## Mouse heart metabolites after 9 Gy irradiation in iron-loaded mice (positive ion mode)

Mice were loaded with iron by repeated intravenous iron dextran infusions, which mimics the iron overload of chronically transfused patients. They then received 9 Gy of gamma radiation from caesium-137, split into two doses three hours apart, and their hearts were collected four days later. Hearts from iron-loaded mice that were not irradiated serve as the comparison, and small polar metabolites were measured by LC-MS in positive ion mode.

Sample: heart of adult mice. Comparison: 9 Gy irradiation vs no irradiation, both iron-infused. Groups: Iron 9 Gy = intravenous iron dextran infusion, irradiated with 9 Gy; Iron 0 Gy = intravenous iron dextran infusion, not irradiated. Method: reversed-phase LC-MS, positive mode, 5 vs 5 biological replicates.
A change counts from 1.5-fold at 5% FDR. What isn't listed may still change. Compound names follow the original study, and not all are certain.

Of 98 compounds tested, 2 were higher and 1 lower in “Iron 9 Gy” than in “Iron 0 Gy”.

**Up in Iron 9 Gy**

| Metabolite | Fold | Same direction in |
| --- | --- | --- |
| ADP-ribose | 4.1-fold | 5/5 |
| Pantetheine 4'-phosphate | 3.4-fold | 5/5 |

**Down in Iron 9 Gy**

| Metabolite | Fold | Same direction in |
| --- | --- | --- |
| Phosphocreatine | 170-fold | 5/5 |

Phosphocreatine falls steeply, while ADP-ribose and the coenzyme A precursor pantetheine 4'-phosphate rise. ADP-ribose is released when NAD+ is consumed, for example by poly(ADP-ribose) polymerases responding to DNA damage. Phosphocreatine is depleted within moments of cardiac ischaemia, so how quickly tissue was frozen can add to the size of its drop.